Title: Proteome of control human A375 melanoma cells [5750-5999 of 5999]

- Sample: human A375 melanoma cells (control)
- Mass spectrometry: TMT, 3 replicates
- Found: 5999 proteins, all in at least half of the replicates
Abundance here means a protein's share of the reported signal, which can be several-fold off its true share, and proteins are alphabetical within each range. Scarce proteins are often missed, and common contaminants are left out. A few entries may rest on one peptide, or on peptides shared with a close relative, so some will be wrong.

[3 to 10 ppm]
- A4ZI32 (Fanconi anemia core complex 100 kDa subunit)
- A9X3U0 (RING-type E3 ubiquitin transferase)
- ABCC2 (ATP-binding cassette sub-family C member 2)
- ABHD17C (Alpha/beta hydrolase domain-containing protein 17C)
- ABHD5 (1-acylglycerol-3-phosphate O-acyltransferase ABHD5)
- ACADS (Short-chain-specific acyl-CoA dehydrogenase, mitochondrial)
- ACTN2 (Actinin alpha 2)
- AFG1L (AFG1-like ATPase)
- ANAPC16 (Anaphase-promoting complex subunit 16)
- ANKIB1 (Ankyrin repeat and IBR domain-containing protein 1)
- ANKRD50 (Ankyrin repeat domain-containing protein 50)
- APAF1 (Apoptotic protease-activating factor 1)
- APBA3 (Amyloid-beta A4 precursor protein-binding family A member 3)
- ARF1 (ADP-ribosylation factor)
- ARHGAP20 (Rho GTPase-activating protein 20)
- ARMH3 (Armadillo-like helical domain-containing protein 3)
- ASH1L (Histone-lysine N-methyltransferase ASH1L)
- B3KM57 (CCR4-NOT transcription complex subunit 7)
- B3KPL0 (cDNA FLJ31906 fis, clone NT2RP7004373)
- B3KTA5 (cDNA FLJ37943 fis, clone CTONG2008621, highly similar to Syntaxin-17)
- B3KU05 (Trafficking protein particle complex subunit 11)
- B3KX82 (RING-type E3 ubiquitin transferase)
- B3KY58 (cDNA FLJ46901 fis, clone UTERU3023141, highly similar to LIX1-like protein)
- B4DDI0 (cDNA FLJ55951, highly similar to Homo sapiens nexilin (F actin binding protein) (NEXN), mRNA)
- B4DEQ7 (cDNA FLJ50003, highly similar to Homo sapiens leucine-rich repeats and calponin homology (CH) domain containing 3 (LRCH3), mRNA)
- B4DIA8 (Battenin)
- B4DQD8 (ADP-ribosylation factor-like protein 2-binding protein)
- B4DQM6 (cDNA FLJ55563, highly similar to Homo sapiens G1 to S phase transition 2 (GSPT2), mRNA)
- B7Z532 (cDNA FLJ51028, highly similar to 60 kDa heat shock protein, mitochondrial)
- B7Z5L6 (cDNA FLJ54723, highly similar to Poly (ADP-ribose) polymerase 9)
- B7ZW15 (Phosphoglycerate mutase (2,3-diphosphoglycerate-dependent))
- BAG1 (BAG family molecular chaperone regulator 1)
- BPHL (Valacyclovir hydrolase)
- BSDC1 (BSD domain-containing protein 1)
- C11orf54 (Chromosome 11 open reading frame 54, isoform CRA_a)
- C16orf87 (UPF0547 protein C16orf87)
- C17orf49 (Chromosome 17 open reading frame 49)
- CCDC168 (Leucine-rich repeat transmembrane protein CCDC168)
- CCDC82 (Coiled-coil domain-containing protein 82)
- CENPL (Centromere protein L)
- CEP164 (Centrosomal protein of 164 kDa)
- CHST11 (Carbohydrate sulfotransferase 11)
- CISD3 (CDGSH iron-sulfur domain-containing protein 3, mitochondrial)
- COX3 (Cytochrome c oxidase subunit 3)
- CRACR2A (EF-hand calcium-binding domain-containing protein 4B)
- CRTC2 (CREB-regulated transcription coactivator 2)
- CRYBG3 (Very large A-kinase anchor protein)
- CUEDC2 (CUE domain-containing protein 2)
- CYP4V2 (Cytochrome P450 4V2)
- DKFZp434B055 (Uncharacterized protein DKFZp434B055)
- DKFZp686A15170 (Uncharacterized protein DKFZp686A15170)
- DLG3 (Discs, large homolog 3 (Neuroendocrine-dlg, Drosophila), isoform CRA_b)
- E5KNL5 (Endonuclease)
- ENO3 (Beta-enolase)
- ENTR1 (Endosome-associated-trafficking regulator 1)
- EVA1B (Protein eva-1 homolog B)
- FBN1 (Fibrillin-1)
- FPGS (tetrahydrofolate synthase)
- FRMD4A (FERM domain-containing protein 4A)
- GABARAPL1 (Gamma-aminobutyric acid receptor-associated protein-like 1)
- GID4 (Glucose-induced degradation protein 4 homolog)
- GPC6 (Glypican-6)
- HDAC10 (Polyamine deacetylase HDAC10)
- HEATR6 (HEAT repeat-containing protein 6)
- HIVEP1 (Zinc finger protein 40)
- ING1 (Inhibitor of growth protein 1)
- INPP5A (inositol-polyphosphate 5-phosphatase)
- KIF5C (Kinesin-like protein)
- LAGE3 (EKC/KEOPS complex subunit LAGE3)
- LDHC (L-lactate dehydrogenase C chain)
- LIN9 (Protein lin-9 homolog)
- MINDY3 (Ubiquitin carboxyl-terminal hydrolase MINDY)
- MON1B (Vacuolar fusion protein MON1 homolog)
- MRPL52 (Large ribosomal subunit protein mL52)
- NAT1 (arylamine N-acetyltransferase)
- NFKBIB (NF-kappa-B inhibitor beta)
- NKIRAS2 (NFKB inhibitor interacting Ras-like 2, isoform CRA_b)
- NME6 (Nucleoside diphosphate kinase)
- NR3C1 (Glucocorticoid receptor)
- OBFC2B (Oligonucleotide/oligosaccharide-binding fold containing 2B, isoform CRA_b)
- OGFOD2 (2-oxoglutarate and iron-dependent oxygenase domain-containing protein 2)
- ORMDL3 (ORM1-like protein 3)
- OSBPL6 (Oxysterol-binding protein-related protein 6)
- OSCP1 (Protein OSCP1)
- PABIR1 (PPP2R1A-PPP2R2A-interacting phosphatase regulator 1)
- PARP16 (Protein mono-ADP-ribosyltransferase PARP16)
- PCGF2 (Polycomb group RING finger protein 2)
- PDZD8 (PDZ domain-containing protein 8)
- PGGT1B (Geranylgeranyl transferase type-1 subunit beta)
- PGPEP1 (Pyroglutamyl-peptidase 1)
- PKMYT1 (Membrane-associated tyrosine- and threonine-specific cdc2-inhibitory kinase)
- PLTP (Phospholipid transfer protein)
- POLR1F (DNA-directed RNA polymerase I subunit RPA43)
- POT1 (Protection of telomeres protein 1)
- PRMT9 (Protein arginine N-methyltransferase 9)
- PRR12 (Proline-rich protein 12)
- PTPRG (Receptor-type tyrosine-protein phosphatase gamma)
- Q6LBN5 (Alpha-2 macroglobulin receptor)
- Q6TXQ4 (H3L-like histone)
- Q9HD57 (Uncharacterized gastric protein YA42P)
- QSER1 (Glutamine and serine-rich protein 1)
- RAD54L2 (Helicase ARIP4)
- RALGAPA1 (Ral GTPase-activating protein subunit alpha-1)
- RARS2 (arginine--tRNA ligase)
- RBM33 (RNA-binding protein 33)
- RCAN1 (Calcipressin-1)
- RCE1 (CAAX prenyl protease 2)
- RETREG2 (Reticulophagy regulator 2)
- RFXANK (RFXANK protein)
- RMND5A (E3 ubiquitin-protein transferase RMND5A)
- RNF168 (E3 ubiquitin-protein ligase RNF168)
- RNF170 (RING-type E3 ubiquitin transferase)
- RPS6KC1 (non-specific serine/threonine protein kinase)
- SAGE1 (SAGE1 protein)
- SCYL3 (Protein-associating with the carboxyl-terminal domain of ezrin)
- SEC14L2 (SEC14-like 2 (S. cerevisiae), isoform CRA_c)
- SEMA3A (Semaphorin-3A)
- SHARPIN (Sharpin)
- SLC25A31 (ADP/ATP translocase 4)
- SLC41A3 (Solute carrier family 41 member)
- SLC6A6 (Transporter)
- SMUG1 (Single-strand selective monofunctional uracil DNA glycosylase)
- SNRPG (Small nuclear ribonucleoprotein G)
- SNRPGP15 (Putative small nuclear ribonucleoprotein G-like protein 15)
- SNX33 (Sorting nexin-33)
- STRADA (STE20-related kinase adapter protein alpha)
- SYTL5 (Synaptotagmin-like protein 5)
- TAF11 (Transcription initiation factor TFIID subunit 11)
- TAF12 (Transcription initiation factor TFIID subunit 12)
- TBC1D17 (TBC1 domain family member 17)
- TBCC (Tubulin-specific chaperone C)
- TBPL1 (TATA box-binding protein-like 1)
- TM4SF1 (Transmembrane 4 L6 family member 1)
- TMBIM6 (Bax inhibitor 1)
- TMEM160 (Transmembrane protein 160)
- TMEM161A (Transmembrane protein 161A)
- TMEM63B (Mechanosensitive cation channel TMEM63B)
- TMLHE (Trimethyllysine dioxygenase, mitochondrial)
- TRAFD1 (TRAF-type zinc finger domain-containing protein 1)
- TRIM37 (E3 ubiquitin-protein ligase TRIM37)
- TRIM56 (E3 ubiquitin-protein ligase TRIM56)
- TRPC4AP (Short transient receptor potential channel 4-associated protein)
- TTL (Tubulin--tyrosine ligase)
- UBE3B (HECT-type E3 ubiquitin transferase)
- UBTD2 (Ubiquitin domain-containing protein 2)
- ULK3 (Serine/threonine-protein kinase ULK3)
- USP13 (Ubiquitin carboxyl-terminal hydrolase 13)
- VANGL1 (Vang-like protein 1)
- VPS13D (Intermembrane lipid transfer protein VPS13D)
- WDR37 (WD repeat-containing protein 37)
- ZC3H7B (Zinc finger CCCH domain-containing protein 7B)
- ZZZ3 (ZZ-type zinc finger-containing protein 3)

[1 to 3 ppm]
- A0A384NLB4 (Epididymis secretory sperm binding protein)
- A8K686 (cDNA FLJ77316, highly similar to Homo sapiens interferon, gamma-inducible protein 30 (IFI30), mRNA)
- ABTB2 (Ankyrin repeat and BTB/POZ domain-containing protein 2)
- ADPRM (Manganese-dependent ADP-ribose/CDP-alcohol diphosphatase)
- AGAP1 (Arf-GAP with GTPase, ANK repeat and PH domain-containing protein 1)
- ANAPC2 (Anaphase-promoting complex subunit 2)
- AP4E1 (AP-4 complex subunit epsilon-1)
- B2R8C8 (Ubiquitin-like protein ATG12)
- B2RA34 (cDNA, FLJ94678, highly similar to Homo sapiens BCL2-associated athanogene 4 (BAG4), mRNA)
- B3KV37 (cDNA FLJ16096 fis, clone SPLEN2006232, highly similar to OXYSTEROLS RECEPTOR LXR-ALPHA)
- B3KX77 (Spindle and centriole-associated protein 1)
- B4DFS4 (cDNA FLJ52143, highly similar to Transmembrane protein 101)
- B4DL51 (cDNA FLJ60657, highly similar to Homo sapiens Smith-Magenis syndrome chromosome region, candidate 8 (SMCR8), mRNA)
- B4DTH1 (cDNA FLJ55394, highly similar to Homo sapiens galactosidase, beta 1-like (GLB1L), mRNA)
- B4DVV7 (Methionine--tRNA ligase, mitochondrial)
- B4E1T1 (cDNA FLJ54081, highly similar to Keratin, type II cytoskeletal 5)
- B4E3D2 (cDNA FLJ57453)
- B7Z2L1 (cDNA FLJ55775, highly similar to Growth-arrest-specific protein 7)
- B7Z8H0 (Origin recognition complex subunit 1)
- C1orf43 (Protein C1orf43)
- CCNL2 (Cyclin-L2)
- CDIPT (CDP-diacylglycerol--inositol 3-phosphatidyltransferase)
- CELSR2 (Cadherin EGF LAG seven-pass G-type receptor 2)
- CENPI (Centromere protein I)
- CENPP (Centromere protein P)
- CENPX (Centromere protein X)
- COMMD3 (COMM domain-containing protein 3)
- COMMD3-BMI1 (COMMD3-BMI1 readthrough)
- COQ6 (Coenzyme Q6 homolog, monooxygenase (Yeast), isoform CRA_a)
- CPA4 (Carboxypeptidase A4)
- DGCR8 (Microprocessor complex subunit DGCR8)
- DKFZp547B159 (RNA helicase)
- DKFZp781G125 (ABC-type glutathione-S-conjugate transporter)
- FBXL15 (F-box/LRR-repeat protein 15)
- FER (Tyrosine-protein kinase Fer)
- FIG4 (Polyphosphoinositide phosphatase)
- G9BZK0 (Glyceraldehyde-3-phosphate dehydrogenase)
- GAGE2A (G antigen 2A)
- GALNT10 (Polypeptide N-acetylgalactosaminyltransferase 10)
- GDI2 (Rab GDP dissociation inhibitor)
- GEMIN2 (Gem-associated protein 2)
- GMIP (GEM interacting protein, isoform CRA_b)
- GSTCD (Glutathione S-transferase C-terminal domain-containing protein)
- GTF2A2 (Transcription initiation factor IIA subunit 2)
- hCG_2028303 (HCG2028303, isoform CRA_a)
- HEL-S-2 (Epididymis secretory protein Li 2)
- KAT6A (Histone acetyltransferase)
- KIF3B (Kinesin-like protein KIF3B)
- LSM11 (U7 snRNA-associated Sm-like protein LSm11)
- LSM5 (U6 snRNA-associated Sm-like protein LSm5)
- MALSU1 (Mitochondrial assembly of ribosomal large subunit protein 1)
- MOB3A (MOB kinase activator 3A)
- MTHFSD (Methenyltetrahydrofolate synthase domain-containing protein)
- MTMR3 (Phosphatidylinositol-3-phosphate phosphatase)
- MTO1 (5-taurinomethyluridine-[tRNA] synthase subunit MTO1, mitochondrial)
- NGLY1 (Peptide-N(4)-(N-acetyl-beta-glucosaminyl)asparagine amidase)
- PHKA1 (Phosphorylase b kinase regulatory subunit)
- PIGB (Mannosyltransferase)
- PITPNM1 (Membrane-associated phosphatidylinositol transfer protein 1)
- PODXL2 (Podocalyxin-like protein 2)
- POLI (DNA polymerase iota)
- POTEI (POTE ankyrin domain family member I)
- PPP1CA (Serine/threonine-protein phosphatase PP1-alpha catalytic subunit)
- PRKD1 (Serine/threonine-protein kinase)
- PRPF40B (PRP40 pre-mRNA processing factor 40 homolog B (Yeast), isoform CRA_a)
- PXK (PX domain-containing protein kinase-like protein)
- Q53F10 (UV excision repair protein RAD23)
- Q8N7H0 (cDNA FLJ25591 fis, clone JTH12226)
- R3HDM4 (R3H domain-containing protein 4)
- RAP2C (Ras-related protein Rap-2c)
- RILPL2 (RILP-like protein 2)
- RP5-1119A7.4 (FAD-dependent oxidoreductase domain-containing protein 2)
- RPP14 (Ribonuclease P protein subunit p14)
- RYBP (RING1 and YY1-binding protein)
- SEC61G (Protein transport protein Sec61 subunit gamma)
- SH2B3 (SH2B adapter protein 3)
- SMG6 (Telomerase-binding protein EST1A)
- SPAG5 (Sperm-associated antigen 5)
- STK39 (STE20/SPS1-related proline-alanine-rich protein kinase)
- TARDBP (TAR DNA-binding protein 43)
- TATDN3 (Deoxyribonuclease TATDN3)
- TBCEL (Tubulin folding cofactor E-like)
- TBL1X (F-box-like/WD repeat-containing protein TBL1X)
- TENT2 (Poly(A) RNA polymerase GLD2)
- TLE1 (Transducin-like enhancer protein 1)
- TMEM184C (Transmembrane protein 184C)
- TNFRSF21 (Tumor necrosis factor receptor superfamily member 21)
- TRIM5 (Tripartite motif-containing protein 5)
- TYW1 (S-adenosyl-L-methionine-dependent tRNA 4-demethylwyosine synthase TYW1)
- ULK1 (Serine/threonine-protein kinase ULK1)
- VAMP8 (Vesicle-associated membrane protein 8)
- VHL (von Hippel-Lindau disease tumor suppressor)
- WEE1 (Wee1-like protein kinase)

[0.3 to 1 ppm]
- DKFZp686G2045 (Uncharacterized protein DKFZp686G2045)
- DPP8 (Dipeptidyl-peptidase 8, isoform CRA_f)
- LOC90693 (LOC90693 protein, isoform CRA_a)
- SLC37A4 (Glucose-6-phosphate exchanger SLC37A4)
- ZER1 (Protein zer-1 homolog)